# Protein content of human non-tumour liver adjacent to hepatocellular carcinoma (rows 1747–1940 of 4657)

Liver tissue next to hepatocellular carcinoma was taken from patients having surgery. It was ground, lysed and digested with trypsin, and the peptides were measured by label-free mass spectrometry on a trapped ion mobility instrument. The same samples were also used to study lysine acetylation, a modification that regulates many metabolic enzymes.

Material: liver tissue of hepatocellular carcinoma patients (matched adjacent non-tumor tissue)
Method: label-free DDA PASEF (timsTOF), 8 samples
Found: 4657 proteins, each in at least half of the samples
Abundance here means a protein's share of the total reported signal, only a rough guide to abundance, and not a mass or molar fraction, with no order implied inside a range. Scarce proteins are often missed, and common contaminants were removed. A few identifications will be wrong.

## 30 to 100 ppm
AADAT, Kynurenine/alpha-aminoadipate aminotransferase, mitochondrial [Q8N5Z0]
ABCC3, ATP-binding cassette sub-family C member 3 [O15438]
ACAD10, Acyl-CoA dehydrogenase family member 10 [Q6JQN1]
ACOT12, Acetyl-coenzyme A thioesterase [Q8WYK0]
ACP2, Lysosomal acid phosphatase [P11117]
ADAM10, Disintegrin and metalloproteinase domain-containing protein 10 [O14672]
ADRM1, Proteasomal ubiquitin receptor ADRM1 [Q16186]
AGK, Acylglycerol kinase, mitochondrial [Q53H12]
AIP, AH receptor-interacting protein [O00170]
AP1G1, AP-1 complex subunit gamma-1 [O43747]
AP2S1, AP-2 complex subunit sigma [P53680]
AP3D1, AP-3 complex subunit delta-1 [O14617]
APOA4, Apolipoprotein A-IV [P06727]
APOOL, MICOS complex subunit MIC27 [Q6UXV4]
APPL1, DCC-interacting protein 13-alpha [Q9UKG1]
ARL6IP5, PRA1 family protein 3 [O75915]
ARSA, Arylsulfatase A [P15289]
ASPG, 60 kDa lysophospholipase [Q86U10]
ATG3, Ubiquitin-like-conjugating enzyme ATG3 [Q9NT62]
AUH, Methylglutaconyl-CoA hydratase, mitochondrial [Q13825]
BCAM, Basal cell adhesion molecule [P50895]
BCS1L, Mitochondrial chaperone BCS1 [Q9Y276]
BLVRA, Biliverdin reductase A [P53004]
BUB3, Mitotic checkpoint protein BUB3 [O43684]
C1QB, Complement C1q subcomponent subunit B [P02746]
CAB39, Calcium-binding protein 39 [Q9Y376]
CAV1, Caveolin-1 [Q03135]
CAVIN2, Caveolae-associated protein 2 [O95810]
CDS2, Phosphatidate cytidylyltransferase 2 [O95674]
CEP350, Centrosome-associated protein 350 [Q5VT06]
CFHR1, Complement factor H-related protein 1 [Q03591]
CGN, Cingulin [Q9P2M7]
CGNL1, Cingulin-like protein 1 [Q0VF96]
CHID1, Chitinase domain-containing protein 1 [Q9BWS9]
CIAO1, Probable cytosolic iron-sulfur protein assembly protein CIAO1 [O76071]
CKAP5, Cytoskeleton-associated protein 5 [Q14008]
CLPP, ATP-dependent Clp protease proteolytic subunit, mitochondrial [Q16740]
CNN3, Calponin-3 [Q15417]
COPS2, COP9 signalosome complex subunit 2 [P61201]
COPS5, COP9 signalosome complex subunit 5 [Q92905]
CPNE1, Copine-1 [Q99829]
CREG1, Protein CREG1 [O75629]
CRK, Adapter molecule crk [P46108]
CUL4A, Cullin-4A [Q13619]
CZIB, CXXC motif containing zinc binding protein [Q9NWV4]
DAG1, Dystroglycan 1 [Q14118]
DAZAP1, DAZ-associated protein 1 [Q96EP5]
DCN, Decorin [P07585]
DGLUCY, D-glutamate cyclase, mitochondrial [Q7Z3D6]
DNAJB1, DnaJ homolog subfamily B member 1 [P25685]
DRG1, Developmentally-regulated GTP-binding protein 1 [Q9Y295]
DST, Dystonin [Q03001]
DUSP3, Dual specificity protein phosphatase 3 [P51452]
EEFSEC, Selenocysteine-specific elongation factor [P57772]
EHD4, EH domain-containing protein 4 [Q9H223]
EIF3J, Eukaryotic translation initiation factor 3 subunit J [O75822]
EIF4E, Eukaryotic translation initiation factor 4E [P06730]
EIF5B, Eukaryotic translation initiation factor 5B [O60841]
ENG, Endoglin [P17813]
ENOSF1, Mitochondrial enolase superfamily member 1 [Q7L5Y1]
EPB41L3, Band 4.1-like protein 3 [Q9Y2J2]
EPS15, Epidermal growth factor receptor substrate 15 [P42566]
EWSR1, RNA-binding protein EWS [Q01844]
FAF2, FAS-associated factor 2 [Q96CS3]
FNDC3A, Fibronectin type-III domain-containing protein 3A [Q9Y2H6]
FOLR2, Folate receptor beta [P14207]
FUBP3, Far upstream element-binding protein 3 [Q96I24]
GALNT2, Polypeptide N-acetylgalactosaminyltransferase 2 [Q10471]
GGT1, Glutathione hydrolase 1 proenzyme [P19440]
GIMAP4, GTPase IMAP family member 4 [Q9NUV9]
GLRX5, Glutaredoxin-related protein 5, mitochondrial [Q86SX6]
GNAI3, Guanine nucleotide-binding protein G(i) subunit alpha-3 [P08754]
GNPAT, Dihydroxyacetone phosphate acyltransferase [O15228]
GORASP2, Golgi reassembly-stacking protein 2 [Q9H8Y8]
HDAC6, Protein deacetylase HDAC6 [Q9UBN7]
HK3, Hexokinase-3 [P52790]
HLA-DPA1, HLA class II histocompatibility antigen, DP alpha 1 chain [P20036]
HNRNPH2, Heterogeneous nuclear ribonucleoprotein H2 [P55795]
HNRNPH3, Heterogeneous nuclear ribonucleoprotein H3 [P31942]
HP1BP3, Heterochromatin protein 1-binding protein 3 [Q5SSJ5]
HS1BP3, HCLS1-binding protein 3 [Q53T59]
IFIT1, Antiviral innate immune response effector IFIT1 [P09914]
IGHV4-34, Immunoglobulin heavy variable 4-34 [P06331]
IGKV4-1, Immunoglobulin kappa variable 4-1 [P06312]
IPO9, Importin-9 [Q96P70]
ITPA, Inosine triphosphate pyrophosphatase [Q9BY32]
JAGN1, Protein jagunal homolog 1 [Q8N5M9]
KIF13B, Kinesin-like protein KIF13B [Q9NQT8]
LANCL2, LanC-like protein 2 [Q9NS86]
LMO7, LIM domain only protein 7 [Q8WWI1]
LRRFIP1, Leucine-rich repeat flightless-interacting protein 1 [Q32MZ4]
LYPLA2, Acyl-protein thioesterase 2 [O95372]
MAGT1, Dolichyl-diphosphooligosaccharide--protein glycosyltransferase subunit MAGT1 [Q9H0U3]
MAN2B1, Lysosomal alpha-mannosidase [O00754]
MAPRE1, Microtubule-associated protein RP/EB family member 1 [Q15691]
MEMO1, Protein MEMO1 [Q9Y316]
MFN2, Mitofusin-2 [O95140]
MIX23, Protein MIX23 [Q4VC31]
MT-CO3, Cytochrome c oxidase subunit 3 [P00414]
MT-ND4, NADH-ubiquinone oxidoreductase chain 4 [P03905]
MTCH1, Mitochondrial carrier homolog 1 [Q9NZJ7]
MYG1, MYG1 exonuclease [Q9HB07]
NAAA, N-acylethanolamine-hydrolyzing acid amidase [Q02083]
NDUFB3, NADH dehydrogenase [ubiquinone] 1 beta subcomplex subunit 3 [O43676]
NDUFB6, NADH dehydrogenase [ubiquinone] 1 beta subcomplex subunit 6 [O95139]
NDUFB7, NADH dehydrogenase [ubiquinone] 1 beta subcomplex subunit 7 [P17568]
NDUFB8, NADH dehydrogenase [ubiquinone] 1 beta subcomplex subunit 8, mitochondrial [O95169]
NDUFC2, NADH dehydrogenase [ubiquinone] 1 subunit C2 [O95298]
NIBAN2, Protein Niban 2 [Q96TA1]
NT5E, 5'-nucleotidase [P21589]
NUDT21, Cleavage and polyadenylation specificity factor subunit 5 [O43809]
NUP210, Nuclear pore membrane glycoprotein 210 [Q8TEM1]
PDLIM2, PDZ and LIM domain protein 2 [Q96JY6]
PEX11B, Peroxisomal membrane protein 11B [O96011]
PEX19, Peroxisomal biogenesis factor 19 [P40855]
PFAS, Phosphoribosylformylglycinamidine synthase [O15067]
PFKFB1, 6-phosphofructo-2-kinase/fructose-2,6-bisphosphatase 1 [P16118]
PHKG2, Phosphorylase b kinase gamma catalytic chain, liver/testis isoform [P15735]
PI4KA, Phosphatidylinositol 4-kinase alpha [P42356]
PLD3, 5'-3' exonuclease PLD3 [Q8IV08]
PLIN4, Perilipin-4 [Q96Q06]
PML, Protein PML [P29590]
PMM2, Phosphomannomutase 2 [O15305]
PMVK, Phosphomevalonate kinase [Q15126]
PNPT1, Polyribonucleotide nucleotidyltransferase 1, mitochondrial [Q8TCS8]
PODN, Podocan [Q7Z5L7]
PPP1CB, Serine/threonine-protein phosphatase PP1-beta catalytic subunit [P62140]
PPP5C, Serine/threonine-protein phosphatase 5 [P53041]
PREB, Guanine nucleotide-exchange factor SEC12 [Q9HCU5]
PRMT1, Protein arginine N-methyltransferase 1 [Q99873]
PRMT5, Protein arginine N-methyltransferase 5 [O14744]
PRPSAP1, Phosphoribosyl pyrophosphate synthase-associated protein 1 [Q14558]
PRPSAP2, Phosphoribosyl pyrophosphate synthase-associated protein 2 [O60256]
PSMD9, 26S proteasome non-ATPase regulatory subunit 9 [O00233]
PTDSS1, Phosphatidylserine synthase 1 [P48651]
PTPN6, Tyrosine-protein phosphatase non-receptor type 6 [P29350]
PURA, Transcriptional activator protein Pur-alpha [Q00577]
RALA, Ras-related protein Ral-A [P11233]
RANBP2, E3 SUMO-protein ligase RanBP2 [P49792]
RANGAP1, Ran GTPase-activating protein 1 [P46060]
RBM39, RNA-binding protein 39 [Q14498]
ROCK2, Rho-associated protein kinase 2 [O75116]
RPL21, Large ribosomal subunit protein eL21 [P46778]
RPL24, Large ribosomal subunit protein eL24 [P83731]
RPRD1B, Regulation of nuclear pre-mRNA domain-containing protein 1B [Q9NQG5]
S100A11, Protein S100-A11 [P31949]
SAFB, Scaffold attachment factor B1 [Q15424]
SAR1A, Small COPII coat GTPase SAR1A [Q9NR31]
SAT2, Thialysine N-epsilon-acetyltransferase [Q96F10]
SDF2L1, Stromal cell-derived factor 2-like protein 1 [Q9HCN8]
SEC23IP, SEC23-interacting protein [Q9Y6Y8]
SEC24B, Protein transport protein Sec24B [O95487]
SELENOO, Protein adenylyltransferase SelO, mitochondrial [Q9BVL4]
SEPHS1, Selenide, water dikinase 1 [P49903]
SF3A3, Splicing factor 3A subunit 3 [Q12874]
SFXN3, Sideroflexin-3 [Q9BWM7]
SKIC2, Superkiller complex protein 2 [Q15477]
SLC25A22, Mitochondrial glutamate carrier 1 [Q9H936]
SLC38A3, Sodium-coupled neutral amino acid transporter 3 [Q99624]
SLC46A1, Proton-coupled folate transporter [Q96NT5]
SMC3, Structural maintenance of chromosomes protein 3 [Q9UQE7]
SMG8, Nonsense-mediated mRNA decay factor SMG8 [Q8ND04]
SNX9, Sorting nexin-9 [Q9Y5X1]
SORBS3, Vinexin [O60504]
SRP54, Signal recognition particle subunit SRP54 [P61011]
SRRT, Serrate RNA effector molecule homolog [Q9BXP5]
SRSF2, Serine/arginine-rich splicing factor 2 [Q01130]
SRSF6, Serine/arginine-rich splicing factor 6 [Q13247]
STAB1, Stabilin-1 [Q9NY15]
STAB2, Stabilin-2 [Q8WWQ8]
STAT5B, Signal transducer and activator of transcription 5B [P51692]
STXBP3, Syntaxin-binding protein 3 [O00186]
SUSD2, Sushi domain-containing protein 2 [Q9UGT4]
SYNE2, Nesprin-2 [Q8WXH0]
TARDBP, TAR DNA-binding protein 43 [Q13148]
TFRC, Transferrin receptor protein 1 [P02786]
TIMM50, Mitochondrial import inner membrane translocase subunit TIM50 [Q3ZCQ8]
TMCO1, Calcium load-activated calcium channel [Q9UM00]
TMEM33, Transmembrane protein 33 [P57088]
TMEM43, Transmembrane protein 43 [Q9BTV4]
TOLLIP, Toll-interacting protein [Q9H0E2]
TOM1, Target of Myb1 membrane trafficking protein [O60784]
TXN2, Thioredoxin, mitochondrial [Q99757]
TXNDC12, Thioredoxin domain-containing protein 12 [O95881]
UBA2, SUMO-activating enzyme subunit 2 [Q9UBT2]
UCHL5, Ubiquitin carboxyl-terminal hydrolase isozyme L5 [Q9Y5K5]
UQCRH, Cytochrome b-c1 complex subunit 6, mitochondrial [P07919]
USP15, Ubiquitin carboxyl-terminal hydrolase 15 [Q9Y4E8]
VAMP3, Vesicle-associated membrane protein 3 [Q15836]
VASP, Vasodilator-stimulated phosphoprotein [P50552]
VPS4B, Vacuolar protein sorting-associated protein 4B [O75351]
VSNL1, Visinin-like protein 1 [P62760]
WDFY1, WD repeat and FYVE domain-containing protein 1 [Q8IWB7]
ZMPSTE24, CAAX prenyl protease 1 homolog [O75844]